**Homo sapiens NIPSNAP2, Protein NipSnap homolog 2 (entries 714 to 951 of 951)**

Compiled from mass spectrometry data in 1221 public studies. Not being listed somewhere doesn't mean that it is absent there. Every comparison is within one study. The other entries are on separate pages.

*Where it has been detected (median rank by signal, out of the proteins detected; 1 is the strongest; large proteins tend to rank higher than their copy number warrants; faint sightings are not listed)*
• HFF-1 cells (Homo sapiens with Human betaherpesvirus 5)	no. 3400 of 5100 (1 study)
• metastatic pancreatic ductal adenocarcinoma tumor	no. 4000 of 7000 (1 study)
• Huh7 cells (Homo sapiens with SARS coronavirus)	no. 3900 of 6500 (1 study)
• liver spheroids	no. 3900 of 5900 (1 study)
• GP2d cells	no. 4000 of 6200 (1 study)
• MCF7 and T47D cells	no. 5000 of 7400 (1 study)

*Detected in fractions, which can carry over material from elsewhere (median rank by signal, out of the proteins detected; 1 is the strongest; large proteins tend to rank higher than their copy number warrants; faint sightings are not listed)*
• substantia nigra, synaptosomes	no. 81 of 1100 (1 study)
• skeletal muscle, mitochondria-enriched fraction	no. 94 of 1100 (1 study)
• SH-SY5Y cells, cell surface	no. 160 of 2300 (1 study)
• adipocytes, mitochondria	no. 190 of 2000 (1 study)
• spinal cord, synaptoneurosomes	no. 390 of 5500 (1 study)
• HD-MB03 cells, nucleus	no. 290 of 2200 (1 study)
• HEK293T cells, mitochondria	no. 350 of 2800 (3 studies, 160 to 770)
• angular gyrus, Sarkosyl-soluble fraction	no. 450 of 4000 (1 study)
• K562 cells, mitochondria soluble fraction	no. 410 of 2200 (1 study)
• HEK293 cells, mitochondria	no. 510 of 3100 (6 studies, 330 to 740)
• U2OS cells, mitochondrial membranes	no. 570 of 3600 (1 study)
• HAP1 cells, mitochondria	no. 520 of 2700 (1 study)
• glioblastoma cells, mitochondria-associated membranes	no. 870 of 7500 (1 study)
• myeloma plasma cells, cell surface	no. 470 of 2000 (1 study)
• substantia nigra, neuromelanin granules	no. 450 of 1800 (1 study)
• HCT116 cells, nucleus	no. 750 of 4700 (1 study)
• SH-SY5Y cells, extracellular neuromelanin-like granules	no. 510 of 1900 (1 study)
• kidney tubulointerstitium, cellular fraction	no. 540 of 2000 (1 study)
• glomerulus, cellular fraction	no. 600 of 2300 (1 study)
• liver, RIPA-soluble fraction	no. 600 of 2200 (1 study)
• T128 cells, cell surface	no. 670 of 2800 (1 study)
• HEK293 cells, nucleoplasm	no. 820 of 4000 (1 study)
• cerebral cortex, synaptoneurosomes	no. 950 of 5400 (1 study)
• HCT116 cells, mitochondria	no. 690 of 2700 (1 study)
• HEK293 cells, exported nanoparticle-condensate complexes	no. 700 of 2500 (1 study)
• KE-37 cells, centrosomes	no. 770 of 3000 (1 study)
• K562 cells, mitochondria	no. 780 of 3100 (1 study)
• white matter, extracellular vesicles	no. 850 of 3500 (1 study)
• LAPC-4 cells, extracellular vesicles	no. 1100 of 5600 (1 study)
• cerebral cortex, microvessels	no. 1200 of 6100 (1 study)
• SH-SY5Y cells, mitochondria	no. 850 of 3000 (1 study)
• iPSC-derived cortical neurons, insoluble fraction	no. 900 of 3200 (1 study)
• LNCaP cells, extracellular vesicles	no. 1000 of 3800 (1 study)
• retinal pigment epithelium, mitochondria-enriched fraction	no. 1100 of 4100 (1 study)
• 16HBE14o- cells, microvesicles	no. 1100 of 3800 (1 study)
• kidney organoids, cellular fraction	no. 1200 of 4100 (1 study)
• brain white matter, myelin	no. 1300 of 4600 (1 study)
• angular gyrus, sarkosyl-insoluble fraction	no. 1800 of 7500 (1 study)
• foreskin fibroblasts, cytoplasm	no. 1600 of 5900 (1 study)
• IMR-90 cells, soluble fraction	no. 1800 of 7100 (1 study)
• metastatic melanoma tissue, extracellular vesicles	no. 1700 of 6000 (1 study)
• engineered vascular tissue, ECM-enriched extract (guanidine)	no. 2100 of 7800 (1 study)
• engineered vascular tissue, soluble extract	no. 2300 of 8100 (1 study)

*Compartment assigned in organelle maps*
• mitochondrion	U2OS cells, NCI-H1975 cells, NCI-H2009 cells, Flp-In 293 cells, MRC-5 cells, HFFF2 cells, fibroblasts, liver, HEK293 cells, SGBS adipocytes, THP-1 cells, iNeurons, iPSC-CMs, A549 cells

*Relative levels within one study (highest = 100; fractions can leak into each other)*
• biliary tract cancer cell lines 100, upper aerodigestive tract cancer cell lines 63, prostate cancer cell lines 62, esophagus cancer cell lines 57, down to haematopoietic and lymphoid cancer cell lines 28
• HCC1187 cells 100, HCC70 cells 98, HCC1569 cells 81, BT-549 cells 66, down to LCC2 cells 41
• BT-20 cells 100, T47D cells 97, MDA-MB-157 cells 91, HCC1143 cells 76, down to MCF7 cells 51
• MDA-MB-468 cells 100, HCC1937 cells 76, HCC1599 cells 69, HCC2157 cells 69, down to SUM185PE cells 48
• Kupffer cells 100, hepatic stellate cells 32, liver sinusoidal endothelial cells 26, hepatocytes 10
• RS4;11 cells cell surface 100, TOM-1 cells cell surface 74, SUP-B15 cells cell surface 69, SEM cells cell surface 47, down to KOPN-8 cells cell surface 19
• ME-1 cells 100, HL-60 cells 95, Kasumi-1 cells 91, NB4 cells 82, down to UT-7 cells 16
• SK-MEL-3 cells 100, SK-MEL-1 cells 45, G-361 cells 39, RPMI-7951 cells 36, down to SH-4 cells 29
• Kasumi-10 cells 100, PEER cells 90, MOLT-14 cells 83, COG-LL-355h cells 82, down to Kasumi-2 cells 33
• TT cells 100, SU.86.86 cells 68, KYSE-270 cells 53, COR-L24 cells 41
• SNU-182 cells 100, HepG2 cells 78, Hep3B cells 77, PLC/PRF/5 cells 65, down to HuH-1 cells 7
• A431 cells 100, K562 cells 65, NCI-H2030 cells 59, SK-MEL-2 cells 54, down to MCF7 cells 28
• PANC-1 cells 100, MIA PaCa-2 cells 65, SW1990 cells 37, HPAC cells 31, down to AsPC-1 cells 18
• LNCaP cells 100, Jurkat cells 49, A549 cells 34, GAMG cells 23, down to K562 cells 2
• SNU-182 cells 100, HepG2 cells 78, Hep3B cells 78, PLC/PRF/5 cells 66, down to HuH-1 cells 7
• IGROV1 cells 100, KURAMOCHI cells 94, A2780 cells 67, OVSAHO cells 65, down to SK-OV-3 cells 45
• fractions of neural stem cells: cytosol 100, whole 83, nucleus 42
• MCF10A cells 100, BT-549 cells 53, MDA-MB-231 cells 1
• fractions of HEK293T cells: whole 100, microsomes 21, REEP5-positive ER membrane vesicles 19
• fractions of HEK293T cells: whole 100, SEC61b-positive ER membrane vesicles 41, microsomes 26
• fractions of MDA-MB-231 cells: motile vesicles 100, large extracellular vesicles 94, blebbisomes 62, small extracellular vesicles 7

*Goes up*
• human 1BR3-hTERT immortalized fibroblasts | 6 Gy irradiation (48 h) vs untreated, in PBRM1 knockout cells | 1.4x (n=2)
• human 22Rv1 prostate cancer cells vs human RWPE-1 benign prostate epithelial cells | 22Rv1 prostate cancer cells vs benign RWPE-1 cells, both in MEM | 2.4x (n=3)
• human A1847 ovarian cancer cells | thalidomide-degrader-resistant vs parental | 3.8x (n=4)
• human cerebral organoids derived from stem cells | day 25 vs day 0 of differentiation | 1.3x (n=4)
• human cerebral organoids derived from stem cells | day 43 vs day 0 of differentiation | 1.3x (n=4)
• human cerebral organoids derived from stem cells | day 120 vs day 0 of differentiation | 1.5x (n=4)
• 10-week cortical organoids differentiated from human induced pluripotent stem cells vs human induced pluripotent stem cells (UCLiOO017-A-1 line) | cortical organoids (IDMA medium) vs undifferentiated iPSCs | 12x (n=3)
• 10-week cortical organoids differentiated from human induced pluripotent stem cells vs human induced pluripotent stem cells (UCLiOO017-A-1 line) | cortical organoids (BrainPhys medium) vs undifferentiated iPSCs | 9.7x (n=3)
• human neural stem cells differentiated in culture for 14 days vs human neural stem cells in culture | 14 days of differentiation (PBS) vs undifferentiated | 1.8x (n=3)
• human neocortex-derived neuroepithelial stem cell cultures | 30 days of differentiation vs undifferentiated stem cells | 5.1x (n=3)
• human neocortex-derived neuroepithelial stem cell cultures | 60 days of differentiation vs undifferentiated stem cells | 5.4x (n=3)
• human neocortex-derived neuroepithelial stem cell cultures | 90 days of differentiation vs undifferentiated stem cells | 7.8x (n=3)
• human neocortex-derived neuroepithelial stem cell cultures | 120 days of differentiation vs undifferentiated stem cells | 8.1x (n=2)
• adipocytes differentiated in culture from stromal vascular fraction cells of human subcutaneous adipose tissue | rosiglitazone vs solvent control | 2.8x (n=7)
• embryoid bodies differentiated from human hi12 iPSCs vs human hi12 induced pluripotent stem cells | embryoid bodies vs iPSCs | 1.4x (n=3)
• embryoid bodies differentiated from human H9 embryonic stem cells vs human H9 embryonic stem cells | embryoid body differentiation vs undifferentiated stem cells | 1.4x (n=3)
• embryoid bodies differentiated from human HS980 embryonic stem cells vs human HS980 embryonic stem cells | embryoid body differentiation vs undifferentiated stem cells | 1.6x (n=3)
• differentiated human HepaRG hepatocyte-like cells | high-dose deoxynivalenol vs DMSO vehicle | 1.7x (n=4)
• human induced pluripotent stem cells undergoing hepatogenic differentiation | day 12 of hepatogenic differentiation vs day 0 undifferentiated | 2.7x (n=4)
• human induced pluripotent stem cells undergoing hepatogenic differentiation | day 12 of HC3X differentiation vs day 0 undifferentiated | 3.9x (n=4)
• human induced pluripotent stem cells undergoing hepatogenic differentiation | day 20 of HC3X differentiation vs day 0 undifferentiated | 4.6x (n=4)
• human HMC3 microglial cells | narciclasine (24 h) vs DMSO | 1.8x (n=3)
• human HMC3 microglial cells | Torin2 (24 h) vs DMSO | 1.7x (n=3)
• human Huh7 hepatoma cells | MERS-CoV infection (24 h) vs mock | 1.7x (n=3)
• human imBMEP-A immortalized bone marrow erythroid progenitor cells | day 7 vs day 0 of differentiation | 4.6x (n=8)
• NP-40-insoluble fraction of human IMR90 lung fibroblasts | replicative senescent vs proliferative | 1.7x (n=4)
• NP-40-insoluble fraction of human IMR90 lung fibroblasts | replicative senescent vs proliferative, both ATP-supplemented | 2.3x (n=4)
• induced hepatocytes differentiated from human iPSCs in culture vs human induced pluripotent stem cells | induced hepatocytes vs iPSCs, both control | 3x (n=5)
• human hiPSC-derived Ngn2-induced neurons vs human hiPSCs | Ngn2-induced neurons (18 days) vs hiPSCs | 6.2x (n=2)
• H9 human embryonic stem cells differentiating into induced neurons by NGN2 induction | day 1 vs day 0 of neuronal differentiation | 1.4x (n=2)
• H9 human embryonic stem cells differentiating into induced neurons by NGN2 induction | day 2 vs day 0 of neuronal differentiation | 1.4x (n=2)
• H9 human embryonic stem cells differentiating into induced neurons by NGN2 induction | day 4 vs day 0 of neuronal differentiation | 1.7x (n=2)
• H9 human embryonic stem cells differentiating into induced neurons by NGN2 induction | day 6 vs day 0 of neuronal differentiation | 1.9x (n=2); this study has 7 more such comparisons
• human iPSC-derived NGN2-induced glial-free excitatory neurons (igNeurons) differentiated from iPSCs | 9 days of differentiation vs undifferentiated iPSCs | 1.6x (n=3)
• human iPSC-derived NGN2-induced glial-free excitatory neurons (igNeurons) differentiated from iPSCs | day 40 neurons vs undifferentiated iPSCs | 4.4x (n=3)
• human iPSC-derived cells carrying doxycycline-inducible NGN2, cultured feeder-free | day 7 of neuronal induction vs undifferentiated iPSCs | 2.2x (n=3)
• human iPSC-derived cells carrying doxycycline-inducible NGN2, cultured feeder-free | day 14 of neuronal induction vs undifferentiated iPSCs | 2.7x (n=3)
• human iPSC-derived cardiomyocytes | day 60 vs day 5 of maturation, wild type | 22x (n=3)
• human iPSC-derived cardiomyocytes | day 60 vs day 5 of maturation, cTnC D65A mutant | 20x (n=3)
• human iPSC-derived endothelial cells vs human induced pluripotent stem cells | iPSC-derived endothelial cells (day 21) vs undifferentiated iPSCs | 2.6x (n=3)
• human induced pluripotent stem cells differentiated into keratinocytes in culture | day 17 of differentiation vs day 0 | 3.4x (n=5)
• human KOLF2.1J iPSCs differentiated into neurons in culture | day 10 of neuronal differentiation vs undifferentiated iPSCs | 1.9x (n=5)
• human KOLF2.1J iPSCs differentiated into neurons in culture | day 14 of neuronal differentiation vs undifferentiated iPSCs | 2x (n=5)
• human KOLF2.1J iPSCs differentiated into neurons in culture | day 21 of neuronal differentiation vs undifferentiated iPSCs | 1.7x (n=5)
• human KOLF2.1J iPSCs differentiated into neurons in culture | day 28 of neuronal differentiation vs undifferentiated iPSCs | 2.3x (n=5)
• human Ff-I01 iPSCs differentiated into hepatocyte-like cells in 2D culture | day 13 of differentiation vs day 0 iPSCs | 1.7x (n=3)
• human Ff-I01 iPSCs differentiated into hepatocyte-like cells in 2D culture | day 17 of differentiation vs day 0 iPSCs | 2.6x (n=2)
• human Ff-I01 iPSCs differentiated into hepatocyte-like cells in 2D culture | day 21 of differentiation vs day 0 iPSCs | 1.7x (n=3)
• human K562 cells with SNORD127 gene inactivated | PMA vs untreated, in SNORD127-inactivated cells | 2.2x (n=3)
• human K562 cells with SNORD91A gene inactivated | PMA vs untreated, in SNORD91A-inactivated cells | 1.5x (n=4)
• adjacent non-tumour kidney tissue from patients with chromophobe renal cell carcinoma | chromophobe renal cell carcinoma tumour vs adjacent healthy kidney tissue | 3.2x (n=10)
• immortalized human KM155C25 skeletal muscle satellite cells | differentiation day 1 (24 h) vs proliferating myoblasts (day -1) | 1.4x (n=3)
• immortalized human KM155C25 skeletal muscle satellite cells | differentiation day 2 (48 h) vs proliferating myoblasts (day -1) | 1.6x (n=3)
• immortalized human KM155C25 skeletal muscle satellite cells | differentiation day 3 (72 h) vs proliferating myoblasts (day -1) | 1.5x (n=3)
• immortalized human KM155C25 skeletal muscle satellite cells | differentiation day 4 (96 h) vs proliferating myoblasts (day -1) | 1.6x (n=3)
• formalin-fixed paraffin-embedded liver tissue from patients with hepatocellular carcinoma | lymphocyte-rich hepatocellular carcinoma vs adjacent normal tissue | 1.8x (n=13)
• human LNCaP prostate cancer cells grown as 3D organoids in matrix | bicalutamide-resistant vs parental | 1.6x (n=4)
• human LNCaP prostate cancer cells grown as 3D organoids in matrix | apalutamide-resistant vs parental | 1.5x (n=4)
• human LNCaP prostate cancer cells vs human RWPE-1 benign prostate epithelial cells | LNCaP prostate cancer cells vs benign RWPE-1 cells, both in MEM | 2.6x (n=3)
• human MCF-7 breast cancer cells FACS-sorted from 3D spheroids | co-culture with neural progenitor cells vs spheroids alone | 1.4x (n=4)
• human MM.1S multiple myeloma cells | E14 (1 µM, 18 h) vs DMSO | 1.6x (n=4)
• neural progenitor cells differentiated from human induced pluripotent stem cells vs human induced pluripotent stem cells | neural progenitor cells vs pluripotent stem cells | 2x (n=6)
• human PaTu-8902 pancreatic cancer cells | 5 uM brequinar (7 days) vs DMSO | 1.3x (n=3)
• human PaTu-8988T pancreatic cancer cells | 5 uM brequinar (24 h) vs DMSO | 1.4x (n=3)
• human ReNcell neural stem cells differentiated into neurons | day 3 vs day 0 of neuronal induction, 2D culture | 1.8x (n=2)
• human ReNcell neural stem cells differentiated into neurons | day 8 vs day 0 of neuronal induction, 2D culture | 2x (n=2)
• human ReNcell neural stem cells differentiated into neurons | day 18 vs day 0 of neuronal induction, 2D culture | 2.6x (n=2)
• human ReNcell neural stem cells differentiated into neurons | day 3 vs day 0 of neuronal induction, 3D culture | 1.7x (n=2); this study has 2 more such comparisons
• right ventricular myocardium of human hearts | HFrEF without right ventricular dysfunction vs non-failing donor hearts | 1.6x (n=10)
• right ventricular myocardium of human hearts | HFrEF with right ventricular dysfunction vs non-failing donor hearts | 1.6x (n=10)
• human SH-SY5Y neuroblastoma cells | retinoic acid (7 days) vs vehicle | 1.5x (n=3)
• human SH-SY5Y neuroblastoma cells | FT671 vs DMSO, undifferentiated | 1.9x (n=3)
• human SH-SY5Y neuroblastoma cells | retinoic acid in 10% FBS for 6 days vs undifferentiated | 1.7x (n=3)
• human SH-SY5Y neuroblastoma cells | differentiation for 10 days vs undifferentiated, wild type | 2.4x (n=3)
• human SW620 colorectal adenocarcinoma cells vs human SW480 colorectal adenocarcinoma cells | SW620 vs SW480 cells | 1.4x (n=3)
• formalin-fixed paraffin-embedded testis biopsies from men with azoospermia | Sertoli cell only syndrome vs obstructive azoospermia with normal spermatogenesis | 1.5x (n=9)
• human THP-1 cells | Semliki Forest virus infection vs mock | 1.8x (n=4)
• PMA-differentiated human THP-1 macrophages | MVA infection (12 h) vs mock-infected (12 h) | 1.4x (n=2)
• PMA-differentiated human THP-1 macrophages | MVA infection with cytosine arabinoside (12 h) vs mock-infected (12 h) | 1.4x (n=2)
• PMA-differentiated human THP-1 macrophages vs human THP-1 cells | PMA-differentiated M0 macrophages vs undifferentiated THP-1 monocytes | 2.1x (n=3)
• human U937 promonocytic cells | DON vs untreated | 1.3x (n=3)

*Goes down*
• ascending colon biopsies from pediatric patients | Crohn's disease affected area vs non-affected area | 1.8x (n=32)
• primary B cells isolated from human peripheral blood and cultured | EBV infection (2 days) vs uninfected | 1.7x (n=3)
• primary B cells isolated from human peripheral blood and cultured | EBV infection (4 days) vs uninfected | 2.6x (n=3)
• primary B cells isolated from human peripheral blood and cultured | EBV infection (7 days) vs uninfected | 2.5x (n=3)
• primary B cells isolated from human peripheral blood and cultured | EBV infection (14 days) vs uninfected | 2.1x (n=3)
• primary B cells isolated from human peripheral blood and cultured | EBV infection (28 days) vs uninfected | 2.1x (n=3)
• human BT-549 breast cancer cells vs human MCF-10A breast epithelial cells | BT-549 triple-negative breast cancer cells vs non-tumorigenic MCF-10A cells | 1.8x (n=9)
• engineered cardiac microtissues from human embryonic stem cell-derived cardiomyocytes and fibroblasts | hESC-macrophage engraftment vs no macrophages, day 3 | 1.7x (n=7)
• brain microvessels isolated from post-mortem human cortex | development group (neonates and infants) vs children and adults | 2.3x (n=10)
• primary chronic lymphocytic leukemia B cells from peripheral blood of patients, cultured ex vivo | 96 h after BCR stimulation vs before stimulation | 1.7x (n=6)
• colorectal adenocarcinoma tissue of colorectal cancer patients vs colonic mucosa of colorectal cancer patients | colorectal adenocarcinoma vs matched benign colonic mucosa | 1.5x (n=15)
• cultured human cells | FBL knockdown vs scrambled control, 96 h | 1.5x (n=3)
• normal human dermal fibroblasts cultured in vitro | conversion into adipocyte-like cells vs non-converted fibroblasts | 2.5x (n=6)
• primary normal human epidermal keratinocytes (NHEK) expanded in culture | UVA irradiation (7 days) vs unirradiated | quantified only in control 7 d (n=3)
• pan-cytokeratin-positive keratinocytes laser-microdissected from FFPE skin biopsies of people | DRESS vs healthy skin | 1.6x (n=5)
• human HCT116 colorectal cancer cells | BRG1 knockout after 8 months vs early time point | 1.3x (n=2)
• human HCT116 colorectal cancer cells | CSC-enriched spheroids in serum-free 3D culture vs adherent parental cells in serum-containing medium | 2.3x (n=3)
• hepatic progenitor cells (day 9 of differentiation) derived from human embryonic stem cells | HNF4A DNA-binding domain deletion vs wild type, at day 9 | 1.6x (n=4)
• immature hepatocytes (day 16 of differentiation) derived from human embryonic stem cells | HNF4A DNA-binding domain deletion vs wild type, at day 16 | 1.6x (n=4)
• human HT-29 colorectal adenocarcinoma cells | 25 µM mitragynine (24 h) vs DMSO vehicle | 1.9x (n=5)
• human HT-29 colorectal adenocarcinoma cells | 50 µM mitragynine (24 h) vs DMSO vehicle | 2x (n=5)
• laser-microdissected inner epidermis (excluding stratum corneum) of human skin biopsies | lesional psoriasis skin vs healthy control skin | 1.6x (n=8)
• human Ff-I01 iPSCs differentiated into hepatocyte-like cells in 2D culture | day 4 of differentiation vs day 0 iPSCs | 2.1x (n=2)
• human K029A melanoma cells | chronic BRAF-inhibitor resistant vs parental, both DMSO-treated | 1.7x (n=3)
• fresh-frozen tumour tissue from patients with liver or bile duct cancers | hepatocellular carcinoma vs intrahepatic cholangiocarcinoma on normal liver | 3x (n=6)
• RIPA-soluble protein fraction of human liver tissue | severe alcohol-related hepatitis vs healthy liver | 1.8x (n=11)
• RIPA-soluble protein fraction of human liver tissue | alcohol-related cirrhosis vs healthy liver | 1.7x (n=11)
• airway cells laser-microdissected from human lung tissue sections | fibrotic uninvolved airways vs non-fibrotic control airways | 1.6x (n=6)
• human MDA-MB-231 triple-negative breast cancer cells | TR-57 (150 nM, 48 h) vs DMSO vehicle | 1.9x (n=11)
• human MDA-MB-231 breast cancer cells vs human MCF-10A breast epithelial cells | MDA-MB-231 triple-negative breast cancer cells vs non-tumorigenic MCF-10A cells | 93x (n=9)
• formalin-fixed paraffin-embedded pancreas tissue from people | pancreatic ductal adenocarcinoma vs normal | 2.6x (n=9)
• human induced pluripotent stem cell-derived retinal pigment epithelium monolayers | 48 h after enzymatic dissociation vs undissociated monolayer | 1.4x (n=3)
• human RPE1 cells arrested in G1 with palbociclib | palbociclib alone (enlarged) vs palbociclib plus Torin1 for 6 days | 1.8x (n=3)
• human RPE1 cells arrested in G1 with palbociclib | enlarged cells vs contact-inhibited cells, both in palbociclib for 6 days | 1.5x (n=3)
• human SH-SY5Y neuroblastoma cells infected with Trypanosoma cruzi | ST8Sia2 siRNA silencing vs transfection reagent alone, both infected with T. cruzi | 1.6x (n=3)
• sonicate fluid from arthroplasty components removed at revision surgery from people | periprosthetic joint infection vs non-infectious arthroplasty failure | 2.4x (n=24)
• tissue-engineered human veins | reconditioning with whole blood vs decellularized | 1.3x (n=15)

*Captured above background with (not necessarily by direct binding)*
• anti-p62 immunoprecipitates from human A549 cells vs IgG control immunoprecipitates from human A549 cells | p62 pull-down vs IgG control, untreated cells | 53x (n=4)
• anti-FLAG pull-downs from human CHLA-266 atypical teratoid rhabdoid tumor cells | 3xFLAG-AMBRA1 pull-down vs 3xFLAG alone, both with pevonedistat | 2.3x (n=5)
• immunoprecipitates from human HCT116 colon carcinoma cells | anti-p62 immunoprecipitation vs IgG control, parental cells with DMSO | 10x (n=4)
• immunoprecipitates from human HCT116 colon carcinoma cells | anti-p62 immunoprecipitation vs IgG control, parental cells with bafilomycin A1 | 38x (n=4)
• immunoprecipitates from human HCT116 colon carcinoma cells | anti-p62 immunoprecipitation vs IgG control, trisomy 13 cells with DMSO | 7.7x (n=4)
• immunoprecipitates from human HCT116 colon carcinoma cells | anti-p62 immunoprecipitation vs IgG control, trisomy 13 cells with bafilomycin A1 | 45x (n=4); this study has 2 more such comparisons
• immunoprecipitates from human HCT116 colon carcinoma cells | anti-p62 IP vs IgG IP, p62-EGFP-overexpressing cells, DMSO | quantified only in p62 OE DMSO p62 IP (n=4)
• BirA*-FLAG bait BioID streptavidin pull-downs from human Flp-In T-REx 293 cells | Kir2.1 Δ314-315 mutant BioID vs transmembrane control BioID | quantified only in Kir2.1 mutant (n=3)
• streptavidin pull-downs of biotinylated proteins from human HEK293 cells | TurboID-CFTR WT pull-down vs non-transfected cells | quantified only in TurboID-CFTR WT (n=4)
• streptavidin pull-downs of biotinylated proteins from human Flp-In T-REx 293 cells expressing TurboID fusions | TurboID-TMEM192 vs cytosolic TurboID-NES, both after starvation and replenishment | 2.6x (n=3)
• anti-FLAG pull-downs from human HEK293T cells | FLAG-GABARAPL1 pull-down vs control | quantified only in GABARAPL1 WT (n=2)
• Strep-Tactin pull-downs from human HEK293T whole cell extract | Strep-tagged ubiquitin pull-down vs empty beads | quantified only in Ub wild type (n=3)
• Af1521 macrodomain pull-downs from human HEK293T cells expressing YFP-PARP14 vs empty control-bead pull-downs from human HEK293T cells expressing YFP-PARP14 | Af1521 beads vs empty beads, with wild-type PARP14 expressed | quantified only in WT Af1521 (n=5, technical repeats)
• anti-Flag pull-downs from human HEK293T cells | Flag-p62 pull-down vs empty vector pull-down | quantified only in Flag-p62 (n=3)
• anti-His magnetic bead pull-downs from lysates of human Huh7 cells | His-VHHp62 pull-down vs beads without VHHp62 | 2000x (n=3)
• StcE E447D mucin pull-downs from human K562 leukemia cell lysate vs human K562 leukemia cell lysate | StcE E447D pull-down vs unenriched lysate | 20x (n=3)
• anti-GFP pull-downs from human MCF-7 cells expressing doxycycline-induced GFP-tagged proteins | GFP-GABARAP pull-down vs GFP-3xFLAG alone | quantified only in GABARAP (n=4)
• anti-GFP pull-downs from human MCF-7 cells expressing doxycycline-induced GFP-tagged proteins | GFP-GABARAPL2 pull-down vs GFP-3xFLAG alone | quantified only in GABARAPL2 (n=4)
• anti-GFP pull-downs from human MCF-7 cells expressing doxycycline-induced GFP-tagged proteins | GFP-LC3B pull-down vs GFP-3xFLAG alone | quantified only in LC3B (n=4)
• streptavidin pull-downs from human cells with doxycycline-induced NRAS Q61R expression after 14 days of senescence induction | 673A-Ald probe pull-down vs DMSO no-probe control | 2.8x (n=4)
• anti-immunoprecipitates from human Raji cells | anti-ZNF768 antibody pull-down vs anti-Pes1 control antibody pull-down | quantified only in Raji ZNF768 IP (n=3)
• streptavidin pull-downs of biotinylated proteins from human RKO cells expressing TurboID-TRIM52 vs streptavidin pull-downs of biotinylated proteins from human RKO cells expressing TurboID-EGFP | TurboID-TRIM52 pull-down vs TurboID-EGFP pull-down, both untreated | quantified only in TRIM52 untreated (n=3)
• StcE E447D mucin pull-downs from human SK-BR-3 breast cancer cell lysate vs human SK-BR-3 breast cancer cell lysate | StcE E447D pull-down vs unenriched lysate | 79x (n=3)
• immunoprecipitates from human U2OS cells | anti-SUMO2/3 IP vs control IgG IP, in wild-type cells | quantified only in WT SUMO2/3 IP (n=3)

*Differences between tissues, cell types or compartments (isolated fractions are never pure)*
• Homo sapiens A549 cells | late vs early endosomes, infected without amphotericin B | 1.5x higher (n=3)
• extracellular vesicles isolated by density gradient from postmortem brain tissue of individuals with Alzheimer's disease | density fraction 7 (mitochondria-enriched EVs) vs fraction 4 (endo-lysosomal-enriched EVs) | 3.2x higher (n=8)
• extracellular vesicles isolated by density gradient from postmortem brain tissue of individuals with Alzheimer's disease | density fraction 8 vs fraction 1 | 3.1x higher (n=5)
• Homo sapiens CD4+ T cells | nucleus vs cytosol, resting cells | 4.5x higher (n=3)
• Homo sapiens CD4+ T cells | membrane/organelle fraction vs cytosol, resting cells | 4.7x higher (n=3)
• Homo sapiens | cultured fibroblasts vs cultured keratinocytes | 2.7x lower (n=5)
• laser-capture microdissected formalin-fixed lung tissue from humans | fibroblastic foci vs IPF alveoli | 2.6x lower (n=12)
• Homo sapiens | fibroblasts vs iPSCs | 1.4x higher (n=3)
• Homo sapiens | foreskin fibroblasts vs HS980 embryonic stem cells | 1.3x higher (n=3)
• Homo sapiens foreskin fibroblasts | nuclear vs cytoplasmic fraction, mock-infected | 10x lower (n=3)
• FFPE IDH-wild-type glioblastoma tissue sections | red HAVOC partition vs bulk section | 1.7x lower (n=3)
• Homo sapiens | HCT116 vs HCT15 cells, both with BSA vehicle | 1.6x higher (n=6)
• human HEK293T cells expressing cleavable epitope-tagged REEP5 | microsomes vs cell lysate | 4.8x lower (n=3)
• human HEK293T cells expressing cleavable epitope-tagged SEC61b | microsomes vs cell lysate | 3.9x lower (n=3)
• Homo sapiens | HUVECs vs iPSCs | 2.2x higher (n=3)
• Homo sapiens iPSC-derived cortical neurons | neurites vs somata, wild-type ZNF804A | 1.6x lower (n=5)
• Homo sapiens | KURAMOCHI vs NIHOVCAR3 cells | 1.6x higher (n=6)
• Homo sapiens | KURAMOCHI vs CAOV3 cells | 1.5x higher (n=6)
• Homo sapiens | liver sinusoidal endothelial cells vs hepatocytes | 2.5x higher (n=3)
• Homo sapiens | MCF-7 vs HEK293 cells | 1.8x lower (n=3)
• extracellular vesicles from human MDA-MB-231 breast cancer cells | MoVes vs small EVs | 10x higher (n=3)
• human neural stem cells | nucleus vs whole cell input | 2x lower (n=4)
• human neural stem cells | nucleus vs cytosol | 2.2x lower (n=4)

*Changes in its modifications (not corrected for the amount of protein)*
• K67 acetylation (O75323): human HAP1 cells | HDAC3 knockout with catalytically inactive HDAC3 vs wild type | 1.9x lower (n=3)
• K91 acetylation (O75323): human HAP1 cells | HDAC3 knockout with catalytically inactive HDAC3 vs wild type | 1.4x lower (n=3)